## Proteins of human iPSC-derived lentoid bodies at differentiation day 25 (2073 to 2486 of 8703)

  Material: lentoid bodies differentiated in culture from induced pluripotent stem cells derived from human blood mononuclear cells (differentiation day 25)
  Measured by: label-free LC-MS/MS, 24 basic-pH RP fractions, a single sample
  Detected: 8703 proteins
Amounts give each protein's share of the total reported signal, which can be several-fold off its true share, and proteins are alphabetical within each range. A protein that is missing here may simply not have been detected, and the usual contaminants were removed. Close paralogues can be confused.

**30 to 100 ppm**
  AAAS – Aladin
  AARSD1 – Alanyl-tRNA editing protein Aarsd1
  AASS – Alpha-aminoadipic semialdehyde synthase, mitochondrial
  ABCF3 – ATP-binding cassette sub-family F member 3
  ACAP2 – Arf-GAP with coiled-coil, ANK repeat and PH domain-containing protein 2
  ACP2 – Lysosomal acid phosphatase
  ACSF2 – Medium-chain acyl-CoA ligase ACSF2, mitochondrial
  ACSS2 – Acetyl-coenzyme A synthetase, cytoplasmic
  ADAMTS12 – A disintegrin and metalloproteinase with thrombospondin motifs 12
  ADAMTS7 – A disintegrin and metalloproteinase with thrombospondin motifs 7
  ADGRL2 – Adhesion G protein-coupled receptor L2
  ADK – Adenosine kinase
  ADPGK – ADP-dependent glucokinase
  AGPAT4 – 1-acyl-sn-glycerol-3-phosphate acyltransferase delta
  AKAP9 – A-kinase anchor protein 9
  ANKRD17 – Ankyrin repeat domain-containing protein 17
  ANTXR1 – Anthrax toxin receptor 1
  AP2S1 – AP-2 complex subunit sigma
  APAF1 – Apoptotic protease-activating factor 1
  ARF6 – ADP-ribosylation factor 6
  ARFIP1 – Arfaptin-1
  ARHGAP5 – Rho GTPase-activating protein 5
  ARHGEF12 – Rho guanine nucleotide exchange factor 12
  ARHGEF40 – Rho guanine nucleotide exchange factor 40
  ARHGEF6 – Rho guanine nucleotide exchange factor 6
  ARHGEF7 – Rho guanine nucleotide exchange factor 7
  ARL2BP – ADP-ribosylation factor-like protein 2-binding protein
  ARL6IP5 – PRA1 family protein 3
  ARMCX3 – Armadillo repeat-containing X-linked protein 3
  ARMT1 – Damage-control phosphatase ARMT1
  ARPP19 – cAMP-regulated phosphoprotein 19
  ATM – Serine-protein kinase ATM
  ATP1B1 – Sodium/potassium-transporting ATPase subunit beta-1
  ATP1B3 – Sodium/potassium-transporting ATPase subunit beta-3
  ATP6V1C1 – V-type proton ATPase subunit C 1
  ATP6V1D – V-type proton ATPase subunit D
  ATP6V1H – V-type proton ATPase subunit H
  BCAP31 – B-cell receptor-associated protein 31
  BCAT2 – Branched-chain-amino-acid aminotransferase, mitochondrial
  BIRC6 – Dual E2 ubiquitin-conjugating enzyme/E3 ubiquitin-protein ligase BIRC6
  BMP1 – Bone morphogenetic protein 1
  BOP1 – Ribosome biogenesis protein BOP1
  BTAF1 – TATA-binding protein-associated factor 172
  C11orf54 – Ester hydrolase C11orf54
  CA2 – Carbonic anhydrase 2
  CADM1 – Cell adhesion molecule 1
  CARMIL1 – F-actin-uncapping protein LRRC16A
  CASP3 – Caspase-3
  CASP6 – Caspase-6
  CAV1 – Caveolin-1
  CBL – E3 ubiquitin-protein ligase CBL
  CCDC6 – Coiled-coil domain-containing protein 6
  CCDC93 – Coiled-coil domain-containing protein 93
  CCN2 – CCN family member 2
  CD109 – CD109 antigen
  CDC73 – Parafibromin
  CDK4 – Cyclin-dependent kinase 4
  CHAMP1 – Chromosome alignment-maintaining phosphoprotein 1
  CHCHD3 – MICOS complex subunit MIC19
  CHERP – Calcium homeostasis endoplasmic reticulum protein
  CHLSN – Protein cholesin
  CHMP4B – Charged multivesicular body protein 4b
  CHMP5 – Charged multivesicular body protein 5
  CHPF – Chondroitin sulfate synthase 2
  CLASP2 – CLIP-associating protein 2
  CLIP1 – CAP-Gly domain-containing linker protein 1
  CLTB – Clathrin light chain B
  CMAS – N-acylneuraminate cytidylyltransferase
  CNPY4 – Protein canopy homolog 4
  COG2 – Conserved oligomeric Golgi complex subunit 2
  COG5 – Conserved oligomeric Golgi complex subunit 5
  CPD – Carboxypeptidase D
  CPQ – Carboxypeptidase Q
  CPSF2 – Cleavage and polyadenylation specificity factor subunit 2
  CPT2 – Carnitine O-palmitoyltransferase 2, mitochondrial
  CPZ – Carboxypeptidase Z
  CRISPLD2 – Cysteine-rich secretory protein LCCL domain-containing 2
  CTBP2 – C-terminal-binding protein 2
  CUL4B – Cullin-4B
  CUL7 – Cullin-7
  CYGB – Cytoglobin
  DBR1 – Lariat debranching enzyme
  DCAKD – Dephospho-CoA kinase domain-containing protein
  DCHS1 – Protocadherin-16
  DCTPP1 – dCTP pyrophosphatase 1
  DDAH1 – N(G),N(G)-dimethylarginine dimethylaminohydrolase 1
  DDX18 – ATP-dependent RNA helicase DDX18
  DENR – Density-regulated protein
  DERA – Deoxyribose-phosphate aldolase
  DHCR7 – 7-dehydrocholesterol reductase
  DHX29 – ATP-dependent RNA helicase DHX29
  DHX57 – Putative ATP-dependent RNA helicase DHX57
  DIAPH2 – Protein diaphanous homolog 2
  DIDO1 – Death-inducer obliterator 1
  DIS3L2 – DIS3-like exonuclease 2
  DLGAP4 – Disks large-associated protein 4
  DNAJB1 – DnaJ homolog subfamily B member 1
  DNAJC11 – DnaJ homolog subfamily C member 11
  DNAJC7 – DnaJ homolog subfamily C member 7
  DNAJC9 – DnaJ homolog subfamily C member 9
  DNMT1 – DNA (cytosine-5)-methyltransferase 1
  DOHH – Deoxyhypusine hydroxylase
  DPM1 – Dolichol-phosphate mannosyltransferase subunit 1
  DPY30 – Protein dpy-30 homolog
  DRG2 – Developmentally-regulated GTP-binding protein 2
  DSG2 – Desmoglein-2
  DTYMK – Thymidylate kinase
  DUT – Deoxyuridine 5'-triphosphate nucleotidohydrolase, mitochondrial
  DYNLRB1 – Dynein light chain roadblock-type 1
  DYNLT1 – Dynein light chain Tctex-type 1
  DYNLT3 – Dynein light chain Tctex-type 3
  E2F4 – Transcription factor E2F4
  EDC3 – Enhancer of mRNA-decapping protein 3
  EDEM3 – ER degradation-enhancing alpha-mannosidase-like protein 3
  EEF1E1 – Eukaryotic translation elongation factor 1 epsilon-1
  EHD3 – EH domain-containing protein 3
  EHMT1 – Histone-lysine N-methyltransferase EHMT1
  EIF2AK2 – Interferon-induced, double-stranded RNA-activated protein kinase
  EIF2B4 – Translation initiation factor eIF2B subunit delta
  EIF4B – Eukaryotic translation initiation factor 4B
  ENSA – Alpha-endosulfine
  EPS8L2 – Epidermal growth factor receptor kinase substrate 8-like protein 2
  FAHD2A/FAHD2B – Oxaloacetate tautomerase FAHD2A, mitochondrial
  FAM114A2 – Protein FAM114A2
  FAM120B – Constitutive coactivator of peroxisome proliferator-activated receptor gamma
  FAM162A – Protein FAM162A
  FAM98A – Protein FAM98A
  FBLL1 – RNA 2'-O-methyltransferase FBLL1
  FKBP8 – Peptidyl-prolyl cis-trans isomerase FKBP8
  FREM2 – FRAS1-related extracellular matrix protein 2
  FTSJ3 – pre-rRNA 2'-O-ribose RNA methyltransferase FTSJ3
  GAK – Cyclin-G-associated kinase
  GALNT1 – Polypeptide N-acetylgalactosaminyltransferase 1
  GAMT – Guanidinoacetate N-methyltransferase
  GATAD2B – Transcriptional repressor p66-beta
  GATM – Glycine amidinotransferase, mitochondrial
  GBA1 – Lysosomal acid glucosylceramidase
  GFPT2 – Glutamine--fructose-6-phosphate aminotransferase [isomerizing] 2
  GIT2 – ARF GTPase-activating protein GIT2
  GLA – Alpha-galactosidase A
  GLIPR2 – Golgi-associated plant pathogenesis-related protein 1
  GLYR1 – Cytokine-like nuclear factor N-PAC
  GNAI1 – Guanine nucleotide-binding protein G(i) subunit alpha-1
  GNL3 – Guanine nucleotide-binding protein-like 3
  GOLGA5 – Golgin subfamily A member 5
  GOLM2 – Protein GOLM2
  GRWD1 – Glutamate-rich WD repeat-containing protein 1
  GSTM1 – Glutathione S-transferase Mu 1
  GTF2F1 – General transcription factor IIF subunit 1
  GTF3C1 – General transcription factor 3C polypeptide 1
  GTF3C4 – General transcription factor 3C polypeptide 4
  GUCY1B1 – Guanylate cyclase soluble subunit beta-1
  GYG1 – Glycogenin-1
  GYS1 – Glycogen [starch] synthase, muscle
  HAT1 – Histone acetyltransferase type B catalytic subunit
  HDHD5 – Haloacid dehalogenase-like hydrolase domain-containing 5
  HEBP1 – Heme-binding protein 1
  HEBP2 – Heme-binding protein 2
  HERC4 – Probable E3 ubiquitin-protein ligase HERC4
  HIBCH – 3-hydroxyisobutyryl-CoA hydrolase, mitochondrial
  HINT2 – Adenosine 5'-monophosphoramidase HINT2
  HMGCL – Hydroxymethylglutaryl-CoA lyase, mitochondrial
  HSPA12A – Heat shock 70 kDa protein 12A
  HSPBP1 – Hsp70-binding protein 1
  IDH3A – Isocitrate dehydrogenase [NAD] subunit alpha, mitochondrial
  IDUA – Alpha-L-iduronidase
  IGDCC4 – Immunoglobulin superfamily DCC subclass member 4
  IMPDH1 – Inosine-5'-monophosphate dehydrogenase 1
  IPO8 – Importin-8
  IQGAP2 – Ras GTPase-activating-like protein IQGAP2
  IRF2BP2 – Interferon regulatory factor 2-binding protein 2
  ISLR – Immunoglobulin superfamily containing leucine-rich repeat protein
  ITGA11 – Integrin alpha-11
  ITGA2 – Integrin alpha-2
  ITGB6 – Integrin beta-6
  KIF2A – Kinesin-like protein KIF2A
  KPNA1 – Importin subunit alpha-5
  KYAT3 – Kynurenine--oxoglutarate transaminase 3
  L3HYPDH – Trans-3-hydroxy-L-proline dehydratase
  LAMP2 – Lysosome-associated membrane glycoprotein 2
  LCP1 – Plastin-2
  LGMN – Legumain
  LIMK2 – LIM domain kinase 2
  LNPEP – Leucyl-cystinyl aminopeptidase
  LNPK – Endoplasmic reticulum junction formation protein lunapark
  LSM3 – U6 snRNA-associated Sm-like protein LSm3
  LSM8 – U6 snRNA-associated Sm-like protein LSm8
  LTBP2 – Latent-transforming growth factor beta-binding protein 2
  MAPKAPK2 – MAP kinase-activated protein kinase 2
  MAPRE2 – Microtubule-associated protein RP/EB family member 2
  MBOAT7 – Membrane-bound acylglycerophosphatidylinositol O-acyltransferase MBOAT7
  MCAM – Cell surface glycoprotein MUC18
  MEAK7 – MTOR-associated protein MEAK7
  MECP2 – Methyl-CpG-binding protein 2
  MEX3D – RNA-binding protein MEX3D
  MIX23 – Protein MIX23
  MMRN1 – Multimerin-1
  MOCS3 – Adenylyltransferase and sulfurtransferase MOCS3
  MPG – DNA-3-methyladenine glycosylase
  MRI1 – Methylthioribose-1-phosphate isomerase
  MRPL37 – Large ribosomal subunit protein mL37
  MRPS22 – Small ribosomal subunit protein mS22
  MRTO4 – mRNA turnover protein 4 homolog
  MTTP – Microsomal triglyceride transfer protein large subunit
  MVD – Diphosphomevalonate decarboxylase
  MYDGF – Myeloid-derived growth factor
  MYO1D – Unconventional myosin-Id
  MYO1E – Unconventional myosin-Ie
  NAA10 – N-alpha-acetyltransferase 10
  NAA50 – N-alpha-acetyltransferase 50
  NCAPD2 – Condensin complex subunit 1
  NCAPG – Condensin complex subunit 3
  NDRG3 – Protein NDRG3
  NDUFA10 – NADH dehydrogenase [ubiquinone] 1 alpha subcomplex subunit 10, mitochondrial
  NDUFB10 – NADH dehydrogenase [ubiquinone] 1 beta subcomplex subunit 10
  NDUFS2 – NADH dehydrogenase [ubiquinone] iron-sulfur protein 2, mitochondrial
  NELFE – Negative elongation factor E
  NEMF – Ribosome quality control complex subunit NEMF
  NEXN – Nexilin
  NFKB1 – Nuclear factor NF-kappa-B p105 subunit
  NHLRC2 – NHL repeat-containing protein 2
  NIPSNAP3A – Protein NipSnap homolog 3A
  NOLC1 – Nucleolar and coiled-body phosphoprotein 1
  NOS3 – Nitric oxide synthase 3
  NOTCH3 – Neurogenic locus notch homolog protein 3
  NQO2 – Ribosyldihydronicotinamide dehydrogenase [quinone]
  NRM – Nurim
  NTPCR – Cancer-related nucleoside-triphosphatase
  NUBP2 – Cytosolic Fe-S cluster assembly factor NUBP2
  NUP43 – Nucleoporin Nup43
  NUP50 – Nuclear pore complex protein Nup50
  NUP88 – Nuclear pore complex protein Nup88
  OPLAH – 5-oxoprolinase
  PABPN1/BCL2L2 – Polyadenylate-binding protein 2
  PAK1 – Serine/threonine-protein kinase PAK 1
  PANK4 – 4'-phosphopantetheine phosphatase
  PAPPA – Pappalysin-1
  PCCB – Propionyl-CoA carboxylase beta chain, mitochondrial
  PCID2 – PCI domain-containing protein 2
  PCYT1A/PCYT1B – Choline-phosphate cytidylyltransferase A
  PDCD10 – Programmed cell death protein 10
  PDPR – Pyruvate dehydrogenase phosphatase regulatory subunit, mitochondrial
  PDS5A – Sister chromatid cohesion protein PDS5 homolog A
  PEA15 – Astrocytic phosphoprotein PEA-15
  PEAK1 – Inactive tyrosine-protein kinase PEAK1
  PEF1 – Peflin
  PEG10 – Retrotransposon-derived protein PEG10
  PFDN1 – Prefoldin subunit 1
  PGP – Glycerol-3-phosphate phosphatase
  PHF5A – PHD finger-like domain-containing protein 5A
  PHIP – PH-interacting protein
  PI4KA – Phosphatidylinositol 4-kinase alpha
  PIN4 – Peptidyl-prolyl cis-trans isomerase NIMA-interacting 4
  PIP4K2B – Phosphatidylinositol 5-phosphate 4-kinase type-2 beta
  PKP2 – Plakophilin-2
  PLIN2 – Perilipin-2
  PLXNA1 – Plexin-A1
  POGLUT2 – Protein O-glucosyltransferase 2
  POLDIP3 – Polymerase delta-interacting protein 3
  POP1 – Ribonucleases P/MRP protein subunit POP1
  PPFIBP2 – Liprin-beta-2
  PPM1A – Protein phosphatase 1A
  PPP1R21 – Protein phosphatase 1 regulatory subunit 21
  PPP4R1 – Serine/threonine-protein phosphatase 4 regulatory subunit 1
  PPP6R1 – Serine/threonine-protein phosphatase 6 regulatory subunit 1
  PPP6R2 – Serine/threonine-protein phosphatase 6 regulatory subunit 2
  PREB – Guanine nucleotide-exchange factor SEC12
  PRKG1 – cGMP-dependent protein kinase 1
  PROM1 – Prominin-1
  PRPF38A – Pre-mRNA-splicing factor 38A
  PSMD10 – 26S proteasome non-ATPase regulatory subunit 10
  PSMD9 – 26S proteasome non-ATPase regulatory subunit 9
  PSPH – Phosphoserine phosphatase
  PTCD3 – Small ribosomal subunit protein mS39
  PXN – Paxillin
  PYGM – Glycogen phosphorylase, muscle form
  QRICH1 – Transcriptional regulator QRICH1
  RAB10 – Ras-related protein Rab-10
  RAB21 – Ras-related protein Rab-21
  RAB35 – Ras-related protein Rab-35
  RABGGTA – Geranylgeranyl transferase type-2 subunit alpha
  RAD21 – Double-strand-break repair protein rad21 homolog
  RALA – Ras-related protein Ral-A
  RAP2B – Ras-related protein Rap-2b
  RAP2C – Ras-related protein Rap-2c
  RASA1 – Ras GTPase-activating protein 1
  RBM12B – RNA-binding protein 12B
  RBPMS – RNA-binding protein with multiple splicing
  RDH11 – Retinol dehydrogenase 11
  REXO2 – Oligoribonuclease, mitochondrial
  RFC2 – Replication factor C subunit 2
  RFC4 – Replication factor C subunit 4
  RFTN1 – Raftlin
  RHOC – Rho-related GTP-binding protein RhoC
  RIPK1 – Receptor-interacting serine/threonine-protein kinase 1
  RPA2 – Replication protein A 32 kDa subunit
  RPA3 – Replication protein A 14 kDa subunit
  RPAP1 – RNA polymerase II-associated protein 1
  RPL22L1 – Ribosomal protein eL22-like
  RPL35A – Large ribosomal subunit protein eL33
  RPL37A – Large ribosomal subunit protein eL43
  RPL39P5/RPL39 – Putative ribosomal protein eL39-like 5
  RPRD2 – Regulation of nuclear pre-mRNA domain-containing protein 2
  RPS4Y1 – Small ribosomal subunit protein eS4, Y isoform 1
  RRP1B – Ribosomal RNA processing protein 1 homolog B
  RTL1 – Retrotransposon-like protein 1
  RTN3 – Reticulon-3
  SAMD4B – Protein Smaug homolog 2
  SAMHD1 – Deoxynucleoside triphosphate triphosphohydrolase SAMHD1
  SARM1 – NAD(+) hydrolase SARM1
  SARS2 – Serine--tRNA ligase, mitochondrial
  SCAF8 – SR-related and CTD-associated factor 8
  SCAMP2 – Secretory carrier-associated membrane protein 2
  SCCPDH – Saccharopine dehydrogenase-like oxidoreductase
  SDHB – Succinate dehydrogenase [ubiquinone] iron-sulfur subunit, mitochondrial
  SEPTIN10 – Septin-10
  SERPINF1 – Pigment epithelium-derived factor
  SF3B5 – Splicing factor 3B subunit 5
  SHC1 – SHC-transforming protein 1
  SHROOM2 – Protein Shroom2
  SLC12A2 – Solute carrier family 12 member 2
  SLC12A4 – Solute carrier family 12 member 4
  SLC25A5 – ADP/ATP translocase 2
  SLC38A10 – Solute carrier family 38 member 10
  SLC44A2 – Choline transporter-like protein 2
  SLFN5 – Schlafen family member 5
  SMAD4 – Mothers against decapentaplegic homolog 4
  SMC4 – Structural maintenance of chromosomes protein 4
  SMNDC1 – Survival of motor neuron-related-splicing factor 30
  SMPD4 – Sphingomyelin phosphodiesterase 4
  SNX27 – Sorting nexin-27
  SORBS1 – Sorbin and SH3 domain-containing protein 1
  SPECC1L – Cytospin-A
  SPIN1 – Spindlin-1
  SRPRA – Signal recognition particle receptor subunit alpha
  SRSF6 – Serine/arginine-rich splicing factor 6
  SSBP1 – Single-stranded DNA-binding protein, mitochondrial
  STAMBP – STAM-binding protein
  STAT6 – Signal transducer and activator of transcription 6
  STK24 – Serine/threonine-protein kinase 24
  STK39 – STE20/SPS1-related proline-alanine-rich protein kinase
  STRN3 – Striatin-3
  STRN4 – Striatin-4
  STX4 – Syntaxin-4
  STX5 – Syntaxin-5
  STXBP2 – Syntaxin-binding protein 2
  STXBP3 – Syntaxin-binding protein 3
  SUMF2 – Inactive C-alpha-formylglycine-generating enzyme 2
  SUPV3L1 – ATP-dependent RNA helicase SUPV3L1, mitochondrial
  SWAP70 – Switch-associated protein 70
  SYNJ2BP – Synaptojanin-2-binding protein
  SYPL1 – Synaptophysin-like protein 1
  TBC1D13 – TBC1 domain family member 13
  TBC1D9B – TBC1 domain family member 9B
  TBL3 – Transducin beta-like protein 3
  TCEA1 – Transcription elongation factor A protein 1
  TCHP – Trichoplein keratin filament-binding protein
  TEK – Angiopoietin-1 receptor
  THSD4 – Thrombospondin type-1 domain-containing protein 4
  THYN1 – Thymocyte nuclear protein 1
  TIAL1 – Nucleolysin TIAR
  TIMM13 – Mitochondrial import inner membrane translocase subunit Tim13
  TIMP1 – Metalloproteinase inhibitor 1
  TMED2 – Transmembrane emp24 domain-containing protein 2
  TMX1 – Thioredoxin-related transmembrane protein 1
  TNPO2 – Transportin-2
  TRAPPC1 – Trafficking protein particle complex subunit 1
  TRIM33 – E3 ubiquitin-protein ligase TRIM33
  TRIO – Triple functional domain protein
  TRIOBP – TRIO and F-actin-binding protein
  TRIP4 – Activating signal cointegrator 1
  TSC2 – Tuberin
  TSG101 – Tumor susceptibility gene 101 protein
  TSPAN6 – Tetraspanin-6
  TTC28 – Tetratricopeptide repeat protein 28
  TTN – Titin
  UAP1L1 – UDP-N-acetylhexosamine pyrophosphorylase-like protein 1
  UBE3A – Ubiquitin-protein ligase E3A
  UBE3C – Ubiquitin-protein ligase E3C
  UBFD1 – Ubiquitin domain-containing protein UBFD1
  UBLCP1 – Ubiquitin-like domain-containing CTD phosphatase 1
  UBQLN1 – Ubiquilin-1
  UBQLN2 – Ubiquilin-2
  UBR1 – E3 ubiquitin-protein ligase UBR1
  UBXN1 – UBX domain-containing protein 1
  UFSP2 – Ufm1-specific protease 2
  UGGT2 – UDP-glucose:glycoprotein glucosyltransferase 2
  UQCR10 – Cytochrome b-c1 complex subunit 9
  UTP18 – U3 small nucleolar RNA-associated protein 18 homolog
  VASN – Vasorin
  VAV2 – Guanine nucleotide exchange factor VAV2
  VKORC1 – Vitamin K epoxide reductase complex subunit 1
  VPS11 – Vacuolar protein sorting-associated protein 11 homolog
  VPS33A – Vacuolar protein sorting-associated protein 33A
  VPS33B – Vacuolar protein sorting-associated protein 33B
  VPS39 – Vam6/Vps39-like protein
  VPS45 – Vacuolar protein sorting-associated protein 45
  VPS4A – Vacuolar protein sorting-associated protein 4A
  WASF2 – Actin-binding protein WASF2
  WASL – Actin nucleation-promoting factor WASL
  WDR36 – WD repeat-containing protein 36
  WDR5 – WD repeat-containing protein 5
  WDR75 – WD repeat-containing protein 75
  WDR82 – WD repeat-containing protein 82
  WIZ – Protein Wiz
  XPC – DNA repair protein complementing XP-C cells
  XPO4 – Exportin-4
  YTHDF2 – YTH domain-containing family protein 2
  ZC3H14 – Zinc finger CCCH domain-containing protein 14
  ZC3H4 – Zinc finger CCCH domain-containing protein 4
  ZMPSTE24 – CAAX prenyl protease 1 homolog
  ZMYM2 – Zinc finger MYM-type protein 2
  ZPR1 – Zinc finger protein ZPR1
  ZRANB2 – Zinc finger Ran-binding domain-containing protein 2